Proteins captured by the lncRNA TMEM9B-AS1 versus a control RNA from primary human skeletal myotubes

TMEM9B-AS1 is a human-specific long noncoding RNA that is found in the cytoplasm of muscle cells and is expressed at lower levels in skeletal muscle of people with type 2 diabetes. To find proteins that bind it, TMEM9B-AS1 RNA and a negative control RNA were each used as bait to pull proteins out of lysates of differentiated primary myotubes grown from vastus lateralis biopsies of donors with normal glucose tolerance. Each donor's TMEM9B-AS1 pull-down is compared with a control pull-down from the same donor, so enrichment reflects binding to the bait rather than cellular abundance.

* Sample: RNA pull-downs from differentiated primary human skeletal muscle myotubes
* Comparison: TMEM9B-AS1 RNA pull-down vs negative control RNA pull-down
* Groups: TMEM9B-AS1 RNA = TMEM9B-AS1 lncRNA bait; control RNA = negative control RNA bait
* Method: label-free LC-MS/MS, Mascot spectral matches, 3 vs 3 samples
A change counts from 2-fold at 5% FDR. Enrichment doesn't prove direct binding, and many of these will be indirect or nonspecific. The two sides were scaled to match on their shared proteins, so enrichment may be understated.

Of 2117 proteins tested, 153 were enriched.

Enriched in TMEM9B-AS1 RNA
* SFPQ | 79x, 3/3 agree
* TRIM25 | 41x, 3/3 agree
* FUBP3 | 40x, 3/3 agree
* STAU1 | 38x, 3/3 agree
* MTDH | 37x, 3/3 agree
* ILF2 | 37x, 3/3 agree
* ASPH | 36x, 3/3 agree
* SPATS2L | 31x, 3/3 agree
* PTBP1 | 31x, 3/3 agree
* LRPPRC | 27x, 3/3 agree
* EIF2AK2 | 26x, 3/3 agree
* HNRNPF | 26x, 3/3 agree
* IGF2BP2 | 25x, 3/3 agree
* DHX9 | 24x, 3/3 agree
* RTCA | 24x, 3/3 agree
* ILF3 | 23x, 3/3 agree
* CSDE1 | 23x, 3/3 agree
* PARP1 | 21x, 3/3 agree
* PRKRA | 19x, 3/3 agree
* MARS1 | 19x, 3/3 agree
* EIF2S3 | 17x, 3/3 agree
* EIF2A | 17x, 3/3 agree
* ABCF1 | 17x, 3/3 agree
* SRPRA | 17x, 3/3 agree
* HNRNPAB | 17x, 3/3 agree
* HNRNPUL1 | 16x, 3/3 agree
* UFL1 | 16x, 3/3 agree
* HNRNPDL | 16x, 3/3 agree
* EIF2S3B | 16x, 3/3 agree
* MAP4K4 | 16x, 3/3 agree
* HNRNPH2 | 16x, 3/3 agree
* FAM98A | 15x, 3/3 agree
* EIF2S2 | 15x, 3/3 agree
* CCDC80 | 15x, 3/3 agree
* CEP170 | 14x, 3/3 agree
* FUBP1 | 13x, 3/3 agree
* HNRNPH1 | 13x, 3/3 agree
* KTN1 | 13x, 3/3 agree
* CCDC124 | 12x, 3/3 agree
* PURB | 12x, 3/3 agree
* PSPC1 | 12x, 3/3 agree
* SSB | 12x, 3/3 agree
* RPS15A | 12x, 3/3 agree
* AP2B1 | 12x, 3/3 agree
* NONO | 12x, 3/3 agree
* JSRP1 | 12x, 3/3 agree
* RPS4X | 11x, 3/3 agree
* XRCC5 | 11x, 3/3 agree
* FARSB | 11x, 3/3 agree
* EPRS1 | 11x, 3/3 agree
* AGO1 | 10x, 3/3 agree
* DRG1 | 10x, 3/3 agree
* MAP1B | 10x, 3/3 agree
* STT3B | 9.8x, 3/3 agree
* ATAD3A | 9.6x, 3/3 agree
* COL5A1 | 9.5x, 3/3 agree
* CMAS | 9.4x, 3/3 agree
* RPL26 | 9.2x, 3/3 agree
* RPL26L1 | 9.2x, 3/3 agree
* TBL2 | 9x, 3/3 agree
* CAPRIN1 | 9x, 3/3 agree
* FAM120A | 9x, 3/3 agree
* ADD3 | 8.6x, 3/3 agree
* HNRNPU | 8.5x, 3/3 agree
* XRN2 | 8.4x, 3/3 agree
* SND1 | 8x, 3/3 agree
* RRBP1 | 8x, 3/3 agree
* XRCC6 | 7.7x, 3/3 agree
* EIF2S1 | 7.7x, 3/3 agree
* FAM98B | 7.6x, 3/3 agree
* RPS7 | 7.6x, 3/3 agree
* HNRNPM | 7.6x, 3/3 agree
* RECQL | 6.8x, 3/3 agree
* DDX1 | 6.6x, 3/3 agree
* MAP1A | 6.6x, 3/3 agree
* IFI16 | 6.4x, 3/3 agree
* HNRNPR | 6.4x, 3/3 agree
* KHSRP | 6.2x, 3/3 agree
* G3BP1 | 6x, 3/3 agree
* SYNCRIP | 5.9x, 3/3 agree
* ARHGEF2 | 5.7x, 3/3 agree
* HDLBP | 5.3x, 3/3 agree
* CKAP4 | 5x, 3/3 agree
* DDX17 | 4.9x, 3/3 agree
* LRRC59 | 4.7x, 3/3 agree
* RPL38 | 4.4x, 3/3 agree
* RPL23A | 4.3x, 3/3 agree
* HNRNPA2B1 | 4.3x, 3/3 agree
* STRAP | 4.2x, 3/3 agree
* HNRNPD | 4x, 3/3 agree
* RTCB | 4x, 3/3 agree
* MAP4 | 4x, 3/3 agree
* EEF1G | 3.4x, 3/3 agree

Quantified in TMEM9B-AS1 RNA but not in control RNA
* CKAP5 | 3/3 replicates
* GRSF1 | 3/3 replicates
* DHX36 | 3/3 replicates
* HNRNPH3 | 3/3 replicates
* MAP1S | 3/3 replicates
* QKI | 3/3 replicates
* NSUN2 | 3/3 replicates
* PRRC2C | 3/3 replicates
* TRMT6 | 3/3 replicates
* ZC3HAV1 | 3/3 replicates
* TOP1 | 3/3 replicates
* LUZP1 | 3/3 replicates
* STAU2 | 3/3 replicates
* EIF2B4 | 3/3 replicates
* NEMF | 3/3 replicates
* TRMT61A | 3/3 replicates
* GEMIN5 | 3/3 replicates
* PRRC2A | 3/3 replicates
* DDX20 | 3/3 replicates
* STRBP | 3/3 replicates
* IFIT5 | 3/3 replicates
* DHX29 | 3/3 replicates
* CELF2 | 3/3 replicates
* KIF2A | 3/3 replicates
* RPS4Y1 | 3/3 replicates
* AIMP1 | 3/3 replicates
* KHDRBS1 | 3/3 replicates
* FARP1 | 3/3 replicates
* NUFIP2 | 3/3 replicates
* ANKRD17 | 3/3 replicates
* DICER1 | 3/3 replicates
* UBTF | 3/3 replicates
* ADAR | 3/3 replicates
* ASCC3 | 3/3 replicates
* DHX30 | 3/3 replicates
* SPATS2 | 3/3 replicates
* MSI2 | 3/3 replicates
* SRPK2 | 3/3 replicates
* EIF2B2 | 3/3 replicates
* PURA | 3/3 replicates
* SGPL1 | 3/3 replicates
* LIG3 | 3/3 replicates
* SRBD1 | 3/3 replicates
* MAP7D1 | 3/3 replicates
* PACSIN3 | 3/3 replicates
* XRN1 | 3/3 replicates
* GEMIN4 | 3/3 replicates
* EIF2B5 | 3/3 replicates
* MICU1 | 3/3 replicates
* TFAM | 3/3 replicates
* TMEM214 | 3/3 replicates
* DHX57 | 3/3 replicates
* DHX15 | 3/3 replicates
* MTCL1 | 3/3 replicates
* TGFBI | 3/3 replicates
* CELF1 | 3/3 replicates
* PCF11 | 3/3 replicates
* EML4 | 3/3 replicates
* NAV3 | 3/3 replicates
* MARK2 | 3/3 replicates

The enriched proteins are dominated by RNA-binding factors: splicing and hnRNP proteins (SFPQ, PTBP1, HNRNPF, HNRNPH1), double-stranded RNA binders (STAU1, STAU2, ILF2, ILF3, DHX9, EIF2AK2, PRKRA) and the mRNA stabilizer IGF2BP2. Several translation-initiation factors (EIF2S3, EIF2A, ABCF1) also appear, consistent with a role for the RNA near the translation machinery. Some membrane-associated proteins such as ASPH are less typical RNA binders and may reflect nonspecific capture.